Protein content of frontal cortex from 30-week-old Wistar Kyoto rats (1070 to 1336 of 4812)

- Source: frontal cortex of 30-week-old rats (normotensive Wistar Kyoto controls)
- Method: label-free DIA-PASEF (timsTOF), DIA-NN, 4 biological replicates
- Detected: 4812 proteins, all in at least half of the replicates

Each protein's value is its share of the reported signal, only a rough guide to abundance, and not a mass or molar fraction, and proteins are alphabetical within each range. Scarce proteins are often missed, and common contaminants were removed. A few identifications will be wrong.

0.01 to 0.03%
- Abhd16a
- Abracl
- Acadvl
- Acat2
- Acot9
- Actr10
- Adprs
- Adsl
- Adss
- Agfg1
- Agl
- Akap12
- Akr7a2
- Aldh18a1
- Aldh3a2
- Alyref
- Anp32b
- Ap1g1
- App
- Arhgap1
- Arhgef7
- Armt1
- Arpc4
- Arpc5l
- Asap1
- Aspa
- Ass1
- Baiap2
- Blmh
- Bola2
- Btbd17
- C3
- Cab39
- Calb1
- Camk4
- Capns1
- Capza1
- Carhsp1
- Cars2
- Cd34
- Cd59
- Cds2
- Cend1
- Chid1
- Cldn11
- Clic4
- Clip2
- Cmbl
- Cnn3
- Commd2
- Cops4
- Coro1c
- Cpne9
- Csnk2a2
- Cstb
- Cul2
- Cul3
- Cyb5b
- Cyb5r3
- Dars1
- Dbn1
- Dbt
- Ddx1
- Ddx17
- Ddx39b
- Ddx5
- Dgkb
- Dgkh
- Dguok
- Dmtn
- Dnaja2
- Dpp7
- Dync1i1
- Eif2s2
- Eif3e
- Emb
- Endod1
- Enpp6
- Epb41l2
- Ergic1
- Erp29
- Exoc1
- Fdx2
- Fhl1
- Fkbp2
- Fkbp4
- Fubp1
- Gabbr2
- Gad1
- Gcsh
- Gldc
- Gna13
- Gng3
- Gnl1
- Gpm6b
- Gprc5b
- Gps1
- Gpt
- Gpx4
- Gstz1
- Gucy1b1
- H2ac18
- Hadhb
- Hdgf
- Hdhd2
- Hepacam
- Hibadh
- Hmox2
- Hnrnpa1
- Hnrnpl
- Homer1
- Htra2
- Hyou1
- Iah1
- Iars1
- Ipo9
- Itsn1
- Kcnip4
- Kctd12
- Khsrp
- Kif2a
- Kng1
- Lingo1
- Lrpap1
- Lta4h
- Magi2
- Maoa
- Mark1
- Mat2a
- Matr3
- Mblac2
- Me1
- Mesd
- Mlf2
- Mmut
- Mob4
- Mpc2
- Mri1
- Mt3
- Mtfp1
- Mthfd1
- Mul1
- Mx2/Mx3
- Mydgf
- Myef2
- Myl6
- Naxe
- Ncs1
- Ndufa13-ps1
- Ndufb6
- Ndufs4
- Ndufs6l1
- Nedd4
- Nisch
- Nln
- Nrdc
- Nsfl1c
- Nt5c3b
- Numbl
- Oga
- Omg
- Osbpl1a
- Otud7b
- ES1 protein homolog, mitochondrial (P56571)
- Pak2
- Pals2
- Pcbp1
- Pccb
- Pck2
- Pdcd10
- Pdcd6ip
- Pdk1
- Pdk2
- Pgm3
- Pgrmc1
- Phf5a
- Pip4k2a
- Pip4k2c
- Pip5k1c
- Pld3
- Plxna1
- Ppm1e
- Ppm1f
- Ppme1
- Ppp1ca
- Ppp1r21
- Ppp2r5e
- Prkaca
- Prrt3
- Psd3
- Psip1
- Psmb6
- Psmd7
- Pspc1
- Psph
- Ptges2
- Ptk2b
- Pycr3
- Qki
- Rab11fip5
- Rab1A
- Rab33b
- Rbbp7
- Reep6
- Rheb
- Rhot1
- Rnf14
- Rnf214
- Rnh1
- Rogdi
- Rpl10
- Rpl12
- Rpl4
- Rpl6
- Rpl7
- Rpl8
- Rpl9
- Rps17
- Rps3
- Rps4x
- Rps7
- Rps8
- Rras2
- Rtraf
- Ryr2
- Samm50
- Sbf1
- Sdcbp
- Septin9
- Shroom2
- Sirt5
- Slc25a1
- Slc25a46
- Slc30a9
- Slc44a1
- Snx12
- Snx2
- Snx30
- Soga3
- Spock2
- Srgap2
- Srgap3
- Srpk2
- Srsf2
- Stat1
- Strn4
- Stxbp6
- Sub1
- Syngap1
- Tecr
- Tln1
- Tln2
- Tmpo
- Tom1l2
- Tpd52
- Trim3
- Tspan7
- Ttll12
- Twf2
- Uba2
- Uba6
- Ubqln1
- Vcpip1
- Vgf
- Vps13a
- Wdr7
- Yars1